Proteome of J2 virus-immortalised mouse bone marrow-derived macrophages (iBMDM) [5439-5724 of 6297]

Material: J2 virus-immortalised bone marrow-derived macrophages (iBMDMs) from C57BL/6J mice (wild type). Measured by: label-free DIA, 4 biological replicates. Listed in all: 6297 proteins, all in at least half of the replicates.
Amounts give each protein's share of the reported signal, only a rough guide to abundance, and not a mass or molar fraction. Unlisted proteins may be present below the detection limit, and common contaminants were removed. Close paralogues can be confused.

Kmt2a (Histone-lysine N-methyltransferase 2A) [P55200]: 3 ppm; Rbm15b (Putative RNA-binding protein 15B) [Q6PHZ5]: 3 ppm; Tnfrsf22 (Tumor necrosis factor receptor superfamily member 22) [Q9ER62]: 3 ppm; Klhl25 (Kelch-like protein 25) [Q8R2P1]: 3 ppm, seen in 3 of 4; Cep350 (Centrosome-associated protein 350) [E9Q309]: 3 ppm; Lrsam1 (E3 ubiquitin-protein ligase LRSAM1) [Q80ZI6]: 3 ppm, seen in 3 of 4; Zc3h10 (Zinc finger CCCH domain-containing protein 10) [Q8R205]: 3 ppm, seen in 3 of 4; Trappc10 (Trafficking protein particle complex subunit 10) [Q3TLI0]: 3 ppm; Borcs5 (BLOC-1-related complex subunit 5) [Q9D920]: 3 ppm, seen in 3 of 4; Tmem9b (Transmembrane protein 9B) [Q9JJR8]: 3 ppm, seen in 3 of 4; Tceanc2 (Transcription elongation factor A N-terminal and central domain-containing protein 2) [Q8R2M0]: 3 ppm, seen in 3 of 4; Ralgapa2 (Ral GTPase-activating protein subunit alpha-2) [A3KGS3]: 3 ppm; Dcaf10 (DDB1- and CUL4-associated factor 10) [A2AKB9]: 3 ppm, seen in 3 of 4; Dhx34 (Probable ATP-dependent RNA helicase DHX34) [Q9DBV3]: 3 ppm; Espl1 (Separin) [P60330]: 3 ppm; Rpusd3 (Mitochondrial mRNA pseudouridine synthase Rpusd3) [Q14AI6]: 3 ppm; Myom3 (Myomesin-3) [A2ABU4]: 3 ppm; Rex1bd (Required for excision 1-B domain-containing protein) [Q9CYZ6]: 3 ppm; Dcun1d3 (DCN1-like protein 3) [Q8K0V2]: 3 ppm; Tyw5 (tRNA wybutosine-synthesizing protein 5) [A2RSX7]: 3 ppm; Ring1 (E3 ubiquitin-protein ligase RING1) [O35730]: 3 ppm; Rps6ka4 (Ribosomal protein S6 kinase alpha-4) [Q9Z2B9]: 3 ppm; Pold4 (DNA polymerase delta subunit 4) [Q9CWP8]: 2.9 ppm; Usp45 (Ubiquitin carboxyl-terminal hydrolase 45) [Q8K387]: 2.9 ppm; Tspan13 (Tetraspanin-13) [Q9D8C2]: 2.9 ppm; E2f4 (Transcription factor E2F4) [Q8R0K9]: 2.9 ppm; Adhfe1 (Hydroxyacid-oxoacid transhydrogenase, mitochondrial) [Q8R0N6]: 2.9 ppm; Coa8 (Cytochrome c oxidase assembly factor 8) [Q9CQW7]: 2.9 ppm.
Wdr59 (GATOR2 complex protein WDR59) [Q8C0M0]: 2.9 ppm; Gzf1 (GDNF-inducible zinc finger protein 1) [Q4VBD9]: 2.9 ppm; Pex26 (Peroxisome assembly protein 26) [Q8BGI5]: 2.9 ppm, seen in 3 of 4; Mterf4 (Transcription termination factor 4, mitochondrial) [Q8BVN4]: 2.9 ppm; Serinc3 (Serine incorporator 3) [Q9QZI9]: 2.9 ppm, seen in 3 of 4; Xpc (DNA repair protein complementing XP-C cells homolog) [P51612]: 2.9 ppm; Trpc4ap (Short transient receptor potential channel 4-associated protein) [Q9JLV2]: 2.9 ppm; Slc6a12 (Sodium- and chloride-dependent betaine transporter) [P31651]: 2.9 ppm, seen in 3 of 4; Ercc1 (DNA excision repair protein ERCC-1) [P07903]: 2.9 ppm, seen in 2 of 4; Rad1 (Cell cycle checkpoint protein RAD1) [Q9QWZ1]: 2.9 ppm, seen in 3 of 4; Pttg1ip (Pituitary tumor-transforming gene 1 protein-interacting protein) [Q8R143]: 2.9 ppm; Tom1l1 (TOM1-like protein 1) [Q923U0]: 2.9 ppm; Fbxo7 (F-box only protein 7) [Q3U7U3]: 2.9 ppm, seen in 3 of 4; Slc4a7 (Sodium bicarbonate cotransporter 3) [Q8BTY2]: 2.9 ppm; Dus1l (tRNA-dihydrouridine(16/17) synthase [NAD(P)(+)]-like) [Q8C2P3]: 2.9 ppm; Pwwp3a (PWWP domain-containing DNA repair factor 3A) [Q6DID5]: 2.9 ppm; Fyn (Tyrosine-protein kinase Fyn) [P39688]: 2.9 ppm; Pdcd7 (Programmed cell death protein 7) [Q9WTY1]: 2.9 ppm; Rb1cc1 (RB1-inducible coiled-coil protein 1) [Q9ESK9]: 2.9 ppm; Rttn (Rotatin) [Q8R4Y8]: 2.9 ppm; Epc2 (Enhancer of polycomb homolog 2) [Q8C0I4]: 2.9 ppm; Dennd2a (DENN domain-containing protein 2A) [Q8C4S8]: 2.9 ppm; Atf6b (Cyclic AMP-dependent transcription factor ATF-6 beta) [O35451]: 2.9 ppm; Med13 (Mediator of RNA polymerase II transcription subunit 13) [Q5SWW4]: 2.8 ppm; U2af1l4 (Splicing factor U2AF 26 kDa subunit) [Q8BGJ9]: 2.8 ppm, seen in 3 of 4; Ap5b1 (AP-5 complex subunit beta-1) [Q3TAP4]: 2.8 ppm; Zfp809 (Zinc finger protein 809) [G3X9G7]: 2.8 ppm; Slc7a6 (Y+L amino acid transporter 2) [Q8BGK6]: 2.8 ppm.
Mpnd (MPN domain-containing protein) [Q3TV65]: 2.8 ppm; Cep152 (Centrosomal protein of 152 kDa) [A2AUM9]: 2.8 ppm; Dph6 (Diphthine--ammonia ligase) [Q9CQ28]: 2.8 ppm; Ddx11 (ATP-dependent DNA helicase DDX11) [Q6AXC6]: 2.8 ppm; Phf20 (PHD finger protein 20) [Q8BLG0]: 2.8 ppm; Kif21b (Kinesin-like protein KIF21B) [Q9QXL1]: 2.8 ppm, seen in 3 of 4; Brca1 (Breast cancer type 1 susceptibility protein homolog) [P48754]: 2.8 ppm, seen in 3 of 4; Bst2 (Bone marrow stromal antigen 2) [Q8R2Q8]: 2.8 ppm; Tyk2 (Non-receptor tyrosine-protein kinase TYK2) [Q9R117]: 2.8 ppm; Prdm10 (PR domain zinc finger protein 10) [Q3UTQ7]: 2.8 ppm; Fbxo4 (F-box only protein 4) [Q8CHQ0]: 2.8 ppm; Prepl (Prolyl endopeptidase-like) [Q8C167]: 2.8 ppm; Tmed8 (Protein TMED8) [Q3UHI4]: 2.8 ppm, seen in 2 of 4; Ap4e1 (AP-4 complex subunit epsilon-1) [Q80V94]: 2.8 ppm, seen in 3 of 4; Rab12 (Ras-related protein Rab-12) [P35283]: 2.8 ppm; Usp33 (Ubiquitin carboxyl-terminal hydrolase 33) [Q8R5K2]: 2.8 ppm, seen in 3 of 4; Nudt13 (NAD(P)H pyrophosphatase NUDT13, mitochondrial) [Q8JZU0]: 2.8 ppm, seen in 3 of 4; Rnf14 (E3 ubiquitin-protein ligase RNF14) [Q9JI90]: 2.8 ppm; Tacc2 (Transforming acidic coiled-coil-containing protein 2) [Q9JJG0]: 2.7 ppm; Epsti1 (Epithelial-stromal interaction protein 1) [Q8VDI1]: 2.7 ppm, seen in 3 of 4; Tlr4 (Toll-like receptor 4) [Q9QUK6]: 2.7 ppm; Siva1 (Apoptosis regulatory protein Siva) [O54926]: 2.7 ppm; Ift27 (Intraflagellar transport protein 27 homolog) [Q9D0P8]: 2.7 ppm; Fbxo42 (F-box only protein 42) [Q6PDJ6]: 2.7 ppm; Nfic (Nuclear factor 1 C-type) [P70255]: 2.7 ppm, seen in 3 of 4; Pcmtd1 (Protein-L-isoaspartate O-methyltransferase domain-containing protein 1) [P59913]: 2.7 ppm, seen in 2 of 4; Dnmbp (Dynamin-binding protein) [Q6TXD4]: 2.7 ppm, seen in 3 of 4; Sorbs1 (Sorbin and SH3 domain-containing protein 1) [Q62417]: 2.7 ppm, seen in 3 of 4.
Ric1 (Guanine nucleotide exchange factor subunit RIC1) [Q69ZJ7]: 2.7 ppm; Cnot4 (CCR4-NOT transcription complex subunit 4) [Q8BT14]: 2.7 ppm; Znf263 (Zinc finger protein 263) [Q8CF60]: 2.7 ppm; Tpst2 (Protein-tyrosine sulfotransferase 2) [O88856]: 2.7 ppm; Dennd1a (DENN domain-containing protein 1A) [Q8K382]: 2.7 ppm; Traf3ip3 (TRAF3-interacting JNK-activating modulator) [Q8C0G2]: 2.7 ppm; Clcn4/Clcn5 (H(+)/Cl(-) exchange transporter 4) [Q61418]: 2.7 ppm, seen in 3 of 4; Ticam2 (TIR domain-containing adapter molecule 2) [Q8BJQ4]: 2.7 ppm; Mettl18 (Histidine protein methyltransferase 1 homolog) [Q9CZ09]: 2.7 ppm; Rab3d (Ras-related protein Rab-3D) [P35276]: 2.7 ppm, seen in 3 of 4; Top3a (DNA topoisomerase 3-alpha) [O70157]: 2.7 ppm; Ppp1r13l (RelA-associated inhibitor) [Q5I1X5]: 2.7 ppm; Ppp1r35 (Protein phosphatase 1 regulatory subunit 35) [Q9D8C8]: 2.7 ppm, seen in 2 of 4; Tmem186 (Transmembrane protein 186) [Q9CR76]: 2.7 ppm; Kptn (KICSTOR complex protein kaptin) [Q8VCX6]: 2.7 ppm; Dock5 (Dedicator of cytokinesis protein 5) [B2RY04]: 2.7 ppm; Pkp4 (Plakophilin-4) [Q68FH0]: 2.7 ppm; Phkb (Phosphorylase b kinase regulatory subunit beta) [Q7TSH2]: 2.7 ppm, seen in 3 of 4; Mcrs1 (Microspherule protein 1) [Q99L90]: 2.7 ppm; Ankrd10 (Ankyrin repeat domain-containing protein 10) [Q99LW0]: 2.7 ppm; Exoc6 (Exocyst complex component 6) [Q8R313]: 2.7 ppm; Tango6 (Transport and Golgi organization protein 6 homolog) [Q8C3S2]: 2.7 ppm; Kansl3 (KAT8 regulatory NSL complex subunit 3) [A2RSY1]: 2.7 ppm; Tcf3 (Transcription factor E2-alpha) [P15806]: 2.7 ppm, seen in 3 of 4; Prkab1 (5'-AMP-activated protein kinase subunit beta-1) [Q9R078]: 2.7 ppm, seen in 3 of 4; Ptrhd1 (Putative peptidyl-tRNA hydrolase PTRHD1) [D3Z4S3]: 2.7 ppm, seen in 3 of 4; Hjurp (Holliday junction recognition protein) [Q6PG16]: 2.6 ppm; Pten (Phosphatidylinositol 3,4,5-trisphosphate 3-phosphatase and dual-specificity protein phosphatase PTEN) [O08586]: 2.6 ppm.
R3hdm2 (R3H domain-containing protein 2) [Q80TM6]: 2.6 ppm; Yeats2 (YEATS domain-containing protein 2) [Q3TUF7]: 2.6 ppm; Sh3bgrl2 (SH3 domain-binding glutamic acid-rich-like protein 2) [Q8BG73]: 2.6 ppm, seen in 3 of 4; Mapk7 (Mitogen-activated protein kinase 7) [Q9WVS8]: 2.6 ppm; Srf (Serum response factor) [Q9JM73]: 2.6 ppm, seen in 3 of 4; Coa5 (Cytochrome c oxidase assembly factor 5) [Q99M07]: 2.6 ppm; Evi2a (Protein EVI2A) [P20934]: 2.6 ppm, seen in 3 of 4; Bard1 (BRCA1-associated RING domain protein 1) [O70445]: 2.6 ppm, seen in 3 of 4; Tmed2 (Transmembrane emp24 domain-containing protein 2) [Q9R0Q3]: 2.6 ppm, seen in 3 of 4; Slc25a19 (Mitochondrial thiamine pyrophosphate carrier) [Q9DAM5]: 2.6 ppm; Rps6kc1 (Ribosomal protein S6 kinase delta-1) [Q8BLK9]: 2.6 ppm; Zkscan1 (Zinc finger protein with KRAB and SCAN domains 1) [Q8BGS3]: 2.6 ppm; Tmem259 (Membralin) [Q8CIV2]: 2.6 ppm; Drosha (Ribonuclease 3) [Q5HZJ0]: 2.6 ppm, seen in 3 of 4; Rdh10 (Retinol dehydrogenase 10) [Q8VCH7]: 2.6 ppm; Tmem192 (Transmembrane protein 192) [Q9CXT7]: 2.6 ppm, seen in 2 of 4; Haus4 (HAUS augmin-like complex subunit 4) [Q8BFT2]: 2.6 ppm, seen in 2 of 4; Lmf1 (Lipase maturation factor 1) [Q3U3R4]: 2.6 ppm, seen in 3 of 4; Pstpip1 (Proline-serine-threonine phosphatase-interacting protein 1) [P97814]: 2.6 ppm, seen in 3 of 4; Nsun6 (tRNA (cytosine(72)-C(5))-methyltransferase NSUN6) [Q7TS68]: 2.6 ppm; N4bp2l1 (NEDD4-binding protein 2-like 1) [Q3V2Q8]: 2.6 ppm, seen in 3 of 4; Bub1 (Mitotic checkpoint serine/threonine-protein kinase BUB1) [O08901]: 2.6 ppm, seen in 3 of 4; Crtap (Cartilage-associated protein) [Q9CYD3]: 2.6 ppm; Ebag9 (Receptor-binding cancer antigen expressed on SiSo cells) [Q9D0V7]: 2.6 ppm; Lin54 (Protein lin-54 homolog) [Q571G4]: 2.6 ppm; Gpbp1 (Vasculin) [Q6NXH3]: 2.6 ppm; Eno2 (Gamma-enolase) [P17183]: 2.6 ppm, seen in 2 of 4; Golga1 (Golgin subfamily A member 1) [Q9CW79]: 2.6 ppm.
Kif14 (Kinesin-like protein KIF14) [L0N7N1]: 2.5 ppm; Mphosph8 (M-phase phosphoprotein 8) [Q3TYA6]: 2.5 ppm; Dis3l (DIS3-like exonuclease 1) [Q8C0S1]: 2.5 ppm; Rgp1 (RAB6A-GEF complex partner protein 2) [Q8BHT7]: 2.5 ppm; Mef2a (Myocyte-specific enhancer factor 2A) [Q60929]: 2.5 ppm, seen in 3 of 4; Large1 (Xylosyl- and glucuronyltransferase LARGE1) [Q9Z1M7]: 2.5 ppm; Camsap1 (Calmodulin-regulated spectrin-associated protein 1) [A2AHC3]: 2.5 ppm; Tomm40l (Mitochondrial import receptor subunit TOM40B) [Q9CZR3]: 2.5 ppm, seen in 3 of 4; Palld (Palladin) [Q9ET54]: 2.5 ppm; Spata2 (Spermatogenesis-associated protein 2) [Q8K004]: 2.5 ppm; Znf787 (Zinc finger protein 787) [Q8BIF9]: 2.5 ppm; Tmcc3 (Transmembrane and coiled-coil domain protein 3) [Q8R310]: 2.5 ppm; Gtpbp2 (GTP-binding protein 2) [Q3UJK4]: 2.5 ppm; Atp11c (Phospholipid-transporting ATPase 11C) [Q9QZW0]: 2.5 ppm; Frmd4b (FERM domain-containing protein 4B) [Q920B0]: 2.5 ppm; Q3TEI4 (Uncharacterized protein C15orf39 homolog): 2.5 ppm, seen in 3 of 4; Nrif1 (Neurotrophin receptor-interacting factor 1) [Q923B3]: 2.5 ppm; Shoc2 (Leucine-rich repeat protein SHOC-2) [O88520]: 2.5 ppm; Usp34 (Ubiquitin carboxyl-terminal hydrolase 34) [Q6ZQ93]: 2.5 ppm; Alkbh8 (tRNA (carboxymethyluridine(34)-5-O)-methyltransferase ALKBH8) [Q80Y20]: 2.5 ppm; Q8C5K5 (Uncharacterized protein CXorf38 homolog): 2.5 ppm, seen in 3 of 4; Fam185a (Protein FAM185A) [Q7TPD2]: 2.5 ppm; Pask (PAS domain-containing serine/threonine-protein kinase) [Q8CEE6]: 2.5 ppm, seen in 3 of 4; Ddb2 (DNA damage-binding protein 2) [Q99J79]: 2.5 ppm, seen in 3 of 4; Fuca2 (Plasma alpha-L-fucosidase) [Q99KR8]: 2.5 ppm; Nfix (Nuclear factor 1 X-type) [P70257]: 2.5 ppm, seen in 3 of 4; Zrsr2 (U2 small nuclear ribonucleoprotein auxiliary factor 35 kDa subunit-related protein 2) [Q62377]: 2.5 ppm; Dusp11 (RNA/RNP complex-1-interacting phosphatase) [Q6NXK5]: 2.5 ppm.
Alkbh6 (Probable RNA/DNA demethylase ALKBH6) [Q8K2U2]: 2.5 ppm; Trim41 (E3 ubiquitin-protein ligase TRIM41) [Q5NCC3]: 2.5 ppm; C3ar1 (C3a anaphylatoxin chemotactic receptor) [O09047]: 2.5 ppm, seen in 2 of 4; Sh3bp2 (SH3 domain-binding protein 2) [Q06649]: 2.5 ppm, seen in 2 of 4; Mier1 (Mesoderm induction early response protein 1) [Q5UAK0]: 2.5 ppm; Taf2 (Transcription initiation factor TFIID subunit 2) [Q8C176]: 2.5 ppm; Prmt9 (Protein arginine N-methyltransferase 9) [Q3U3W5]: 2.5 ppm; Stim2 (Stromal interaction molecule 2) [P83093]: 2.4 ppm; Irak1 (Interleukin-1 receptor-associated kinase 1) [Q62406]: 2.4 ppm, seen in 2 of 4; Znf652 (Zinc finger protein 652) [Q5DU09]: 2.4 ppm, seen in 3 of 4; Cdca7l (Cell division cycle-associated 7-like protein) [Q922M5]: 2.4 ppm; Ttc17 (Tetratricopeptide repeat protein 17) [E9PVB5]: 2.4 ppm; Cdc37l1 (Hsp90 co-chaperone Cdc37-like 1) [Q9CZP7]: 2.4 ppm; Limd2 (LIM domain-containing protein 2) [Q8BGB5]: 2.4 ppm, seen in 2 of 4; Ubash3b (Ubiquitin-associated and SH3 domain-containing protein B) [Q8BGG7]: 2.4 ppm; Slc44a1 (Choline transporter-like protein 1) [Q6X893]: 2.4 ppm; Cenpp (Centromere protein P) [Q9CZ92]: 2.4 ppm; Sash1 (SAM and SH3 domain-containing protein 1) [P59808]: 2.4 ppm; Nf1 (Neurofibromin) [Q04690]: 2.4 ppm; Pik3r5 (Phosphoinositide 3-kinase regulatory subunit 5) [Q5SW28]: 2.4 ppm; Rassf8 (Ras association domain-containing protein 8) [Q8CJ96]: 2.4 ppm, seen in 3 of 4; Lyst (Lysosomal-trafficking regulator) [P97412]: 2.4 ppm; Mbtd1 (MBT domain-containing protein 1) [Q6P5G3]: 2.4 ppm, seen in 3 of 4; Tmem237 (Transmembrane protein 237) [Q3V0J1]: 2.4 ppm; Capn7 (Calpain-7) [Q9R1S8]: 2.4 ppm, seen in 2 of 4; Nprl3 (GATOR1 complex protein NPRL3) [Q8VIJ8]: 2.4 ppm, seen in 3 of 4; Ccz1 (Vacuolar fusion protein CCZ1 homolog) [Q8C1Y8]: 2.4 ppm; Fmnl3 (Formin-like protein 3) [Q6ZPF4]: 2.3 ppm.
Sharpin (Sharpin) [Q91WA6]: 2.3 ppm; Exd2 (Exonuclease 3'-5' domain-containing protein 2) [Q8VEG4]: 2.3 ppm, seen in 3 of 4; Tbpl1 (TATA box-binding protein-like 1) [P62340]: 2.3 ppm; Tcf4 (Transcription factor 4) [Q60722]: 2.3 ppm; Epg5 (Ectopic P granules protein 5 homolog) [Q80TA9]: 2.3 ppm; Slc25a44 (Solute carrier family 25 member 44) [Q8BGF9]: 2.3 ppm; Tmem222 (Transmembrane protein 222) [Q8BVA2]: 2.3 ppm, seen in 3 of 4; Armh3 (Armadillo-like helical domain-containing protein 3) [Q6PD19]: 2.3 ppm; Mrm1 (rRNA methyltransferase 1, mitochondrial) [Q99J25]: 2.3 ppm, seen in 2 of 4; Trim3 (Tripartite motif-containing protein 3) [Q9R1R2]: 2.3 ppm; Fbxl8 (F-box/LRR-repeat protein 8) [Q8CIG9]: 2.3 ppm; Trim65 (E3 ubiquitin-protein ligase TRIM65) [Q8BFW4]: 2.3 ppm; Nf2 (Merlin) [P46662]: 2.3 ppm, seen in 3 of 4; Prkx (cAMP-dependent protein kinase catalytic subunit PRKX) [Q922R0]: 2.3 ppm; Slbp (Histone RNA hairpin-binding protein) [P97440]: 2.3 ppm; Mef2d (Myocyte-specific enhancer factor 2D) [Q63943]: 2.3 ppm; Cask (Peripheral plasma membrane protein CASK) [O70589]: 2.3 ppm; Pik3ca (Phosphatidylinositol 4,5-bisphosphate 3-kinase catalytic subunit alpha isoform) [P42337]: 2.3 ppm; Setx (Probable helicase senataxin) [A2AKX3]: 2.3 ppm; Cant1 (Soluble calcium-activated nucleotidase 1) [Q8VCF1]: 2.3 ppm; Xaf1 (XIAP-associated factor 1) [Q5NBU8]: 2.3 ppm, seen in 3 of 4; Tmub1 (Transmembrane and ubiquitin-like domain-containing protein 1) [Q9JMG3]: 2.3 ppm, seen in 3 of 4; Ung (Uracil-DNA glycosylase) [P97931]: 2.3 ppm, seen in 3 of 4; Pms2 (Mismatch repair endonuclease PMS2) [P54279]: 2.3 ppm; Rnf169 (E3 ubiquitin-protein ligase RNF169) [E9Q7F2]: 2.3 ppm; Slc25a30 (Kidney mitochondrial carrier protein 1) [Q9CR58]: 2.3 ppm, seen in 3 of 4; Tle4 (Transducin-like enhancer protein 4) [Q62441]: 2.3 ppm; Rcbtb2 (RCC1 and BTB domain-containing protein 2) [Q99LJ7]: 2.3 ppm.
Snx16 (Sorting nexin-16) [Q8C080]: 2.3 ppm, seen in 3 of 4; Epb41l5 (Band 4.1-like protein 5) [Q8BGS1]: 2.2 ppm; Rnasel (2-5A-dependent ribonuclease) [Q05921]: 2.2 ppm, seen in 2 of 4; Nfatc3 (Nuclear factor of activated T-cells, cytoplasmic 3) [P97305]: 2.2 ppm; Slc25a25 (Mitochondrial adenyl nucleotide antiporter SLC25A25) [A2ASZ8]: 2.2 ppm; Pdlim7 (PDZ and LIM domain protein 7) [Q3TJD7]: 2.2 ppm, seen in 3 of 4; Sgk3 (Serine/threonine-protein kinase Sgk3) [Q9ERE3]: 2.2 ppm; Aff1 (AF4/FMR2 family member 1) [O88573]: 2.2 ppm, seen in 2 of 4; Neo1 (Neogenin) [P97798]: 2.2 ppm, seen in 2 of 4; Topors (E3 ubiquitin-protein ligase Topors) [Q80Z37]: 2.2 ppm, seen in 3 of 4; Rb1 (Retinoblastoma-associated protein) [P13405]: 2.2 ppm; Cdk19/Cdk8 (Cyclin-dependent kinase 19) [Q8BWD8]: 2.2 ppm; Kyat1 (Kynurenine--oxoglutarate transaminase 1) [Q8BTY1]: 2.2 ppm; Pigo (GPI ethanolamine phosphate transferase 3, catalytic subunit) [Q9JJI6]: 2.2 ppm; Ulk1 (Serine/threonine-protein kinase ULK1) [O70405]: 2.2 ppm; Tle1/Tle4 (Transducin-like enhancer protein 1) [Q62440]: 2.2 ppm; Wdr45b (WD repeat domain phosphoinositide-interacting protein 3) [Q9CR39]: 2.2 ppm; Q9CYI0 (Protein Njmu-R1): 2.2 ppm; Mapk8 (Mitogen-activated protein kinase 8) [Q91Y86]: 2.2 ppm; Il18 (Interleukin-18) [P70380]: 2.2 ppm, seen in 3 of 4; St6gal1 (Beta-galactoside alpha-2,6-sialyltransferase 1) [Q64685]: 2.2 ppm; L3mbtl2/Mbtd1 (Lethal(3)malignant brain tumor-like protein 2) [P59178]: 2.1 ppm, seen in 2 of 4; Pard6b (Partitioning defective 6 homolog beta) [Q9JK83]: 2.1 ppm; Gtpbp6 (Putative GTP-binding protein 6) [Q3U6U5]: 2.1 ppm; Sin3b (Paired amphipathic helix protein Sin3b) [Q62141]: 2.1 ppm; Esco2 (N-acetyltransferase ESCO2) [Q8CIB9]: 2.1 ppm, seen in 3 of 4; Ube2j2 (Ubiquitin-conjugating enzyme E2 J2) [Q6P073]: 2.1 ppm, seen in 2 of 4; Melk (Maternal embryonic leucine zipper kinase) [Q61846]: 2.1 ppm, seen in 3 of 4.
Taok2 (Serine/threonine-protein kinase TAO2) [Q6ZQ29]: 2.1 ppm; Slc26a11 (Sodium-independent sulfate anion transporter) [Q80ZD3]: 2.1 ppm; Fam118a (Protein FAM118A) [Q91YN1]: 2.1 ppm, seen in 3 of 4; Mga (MAX gene-associated protein) [A2AWL7]: 2.1 ppm; Nde1 (Nuclear distribution protein nudE homolog 1) [Q9CZA6]: 2.1 ppm; Prr14 (Proline-rich protein 14) [Q7TPN9]: 2.1 ppm; Ercc6 (DNA excision repair protein ERCC-6) [F8VPZ5]: 2.1 ppm; Knl1 (Outer kinetochore KNL1 complex subunit KNL1) [Q66JQ7]: 2.1 ppm; Hus1 (Checkpoint protein HUS1) [Q8BQY8]: 2.1 ppm; Zmiz1 (Zinc finger MIZ domain-containing protein 1) [Q6P1E1]: 2.1 ppm, seen in 3 of 4; Kmt5c (Histone-lysine N-methyltransferase KMT5C) [Q6Q783]: 2.1 ppm; Alg1 (Chitobiosyldiphosphodolichol beta-mannosyltransferase) [Q921Q3]: 2.1 ppm; Tdrd7 (Tudor domain-containing protein 7) [Q8K1H1]: 2.1 ppm; Atg16l2 (Protein Atg16l2) [Q6KAU8]: 2.1 ppm, seen in 3 of 4; Znf668 (Zinc finger protein 668) [Q8K2R5]: 2.1 ppm; Trim27 (Zinc finger protein RFP) [Q62158]: 2.1 ppm; Gtf3a (Transcription factor IIIA) [Q8VHT7]: 2.1 ppm, seen in 3 of 4; Znf629 (Zinc finger protein 629) [Q6A085]: 2.1 ppm; Sirt4 (NAD-dependent protein lipoamidase sirtuin-4, mitochondrial) [Q8R216]: 2.1 ppm; Tet2 (Methylcytosine dioxygenase TET2) [Q4JK59]: 2.1 ppm; Ripk2 (Receptor-interacting serine/threonine-protein kinase 2) [P58801]: 2.1 ppm; Fyco1 (FYVE and coiled-coil domain-containing protein 1) [Q8VDC1]: 2.1 ppm; Bloc1s1 (Biogenesis of lysosome-related organelles complex 1 subunit 1) [O55102]: 2.1 ppm, seen in 3 of 4; Sike1 (Suppressor of IKBKE 1) [Q9CPR7]: 2 ppm; Cbx4 (E3 SUMO-protein ligase CBX4) [O55187]: 2 ppm; Zranb3 (DNA annealing helicase and endonuclease ZRANB3) [Q6NZP1]: 2 ppm; Irak2 (Interleukin-1 receptor-associated kinase-like 2) [Q8CFA1]: 2 ppm; Mical3 ([F-actin]-monooxygenase MICAL3) [Q8CJ19]: 2 ppm.
Macir (Macrophage immunometabolism regulator) [Q8VEB3]: 2 ppm; Sipa1l3 (Signal-induced proliferation-associated 1-like protein 3) [G3X9J0]: 2 ppm; Mob3a (MOB kinase activator 3A) [Q8BSU7]: 2 ppm; Commd8 (COMM domain-containing protein 8) [Q9CZG3]: 2 ppm, seen in 3 of 4; Obi1 (ORC ubiquitin ligase 1) [Q8K2Y0]: 2 ppm, seen in 3 of 4; Kdm4b (Lysine-specific demethylase 4B) [Q91VY5]: 2 ppm.